## ER-retained PMA1-suppressing protein 1 (EPS1), Saccharomyces cerevisiae

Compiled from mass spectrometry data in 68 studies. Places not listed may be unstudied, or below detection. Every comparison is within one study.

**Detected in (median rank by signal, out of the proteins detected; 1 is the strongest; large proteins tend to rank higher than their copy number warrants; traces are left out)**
* meiotic cells	#1100 of 2600 (1 study)
* cultured cells	#1500 of 3400 (58 studies, middle half 1200 to 1800)

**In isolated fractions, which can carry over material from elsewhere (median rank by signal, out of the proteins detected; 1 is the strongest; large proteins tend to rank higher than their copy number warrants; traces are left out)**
* cultured cells, carbonate-washed membranes	#69 of 2900 (1 study)
* cultured cells, crude membranes	#250 of 3500 (1 study)
* cultured cells, ER membranes, Elo3 immunoisolation	#240 of 2100 (1 study)
* cultured cells, soluble fraction	#290 of 1800 (1 study)
* cultured cells, vacuolar membrane	#380 of 2600 (1 study)
* cultured cells, ER membranes, Rtn1 immunoisolation	#320 of 1600 (1 study)
* cultured cells, 24,000 g pellet	#530 of 3400 (1 study)
* cultured cells, 12,000 g pellet	#550 of 3600 (1 study)
* cultured cells, insoluble fraction	#610 of 3300 (1 study)
* cultured cells, nucleus	#690 of 3400 (1 study)
* cultured cells, mitochondria	#690 of 3000 (1 study)
* cultured cells, 78,000 g pellet	#830 of 2800 (1 study)
* cultured cells, chromatin	#1300 of 4600 (1 study)

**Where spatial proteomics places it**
* endoplasmic reticulum	yeast cells
* Golgi apparatus (UniProt gives endoplasmic reticulum)	yeast cells

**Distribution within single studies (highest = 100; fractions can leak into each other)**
* fractions of cultured cells: carbonate-washed membranes 100, ER membranes, Rtn1 immunoisolation 74, crude membranes 44, whole 16
* fractions of cultured cells: 12,000 g pellet 100, 24,000 g pellet 86, 78,000 g pellet 39, 6,000 g pellet 38, down to cytosol 1

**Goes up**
* ups1Δ vs wild type — Saccharomyces cerevisiae cells grown in synthetic complete glucose medium — 2.1× (n=4)

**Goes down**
* 42 °C for 30 min vs 25 °C — soluble fraction of Saccharomyces cerevisiae cultures — 14× (n=6)
* 42 °C for 60 min vs 25 °C, wild type — Saccharomyces cerevisiae cells — 2.2× (n=3)
* Hsf1 depletion with Msn2/Msn4 deletion vs wild type, at 37 °C for 60 min — Saccharomyces cerevisiae cells — 1.6× (n=3)
* spe1 deletion vs wild type, both under 6 h nitrogen starvation — Saccharomyces cerevisiae BY4741 yeast cells — 2× (n=4)
* atg13 deletion vs wild type, both under nitrogen starvation — Saccharomyces cerevisiae W303-derived yeast cells — 2.2× (n=3)
* atg13 pho81 double deletion vs wild type, both under nitrogen starvation — Saccharomyces cerevisiae W303-derived yeast cells — 1.8× (n=3)
* desiccated and rehydrated soluble fraction vs total lysate — clarified lysate of Saccharomyces cerevisiae BY4742 cells from log-phase culture — 2.5× (n=3)

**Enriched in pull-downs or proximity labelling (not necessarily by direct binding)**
* His-Hsc82 pull-down vs untagged strain pull-down — cobalt-affinity pull-downs from UV-irradiated Saccharomyces cerevisiae W303 cells — 5.4× (n=3)
* Pwp2-GFP pull-down vs GFP alone, both with empty vector — GFP-Trap pull-downs from baker's yeast cells — 2.1× (n=4)

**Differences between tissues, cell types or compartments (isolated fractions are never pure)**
* Elo3-isolated ER membranes vs whole cell lysate — Saccharomyces cerevisiae cells expressing Elo3 bait grown in SCD complete medium — 12× higher (n=3)
* Rtn1-isolated ER membranes vs whole cell lysate — Saccharomyces cerevisiae cells expressing Rtn1 bait grown in SCD complete medium — 12× higher (n=3)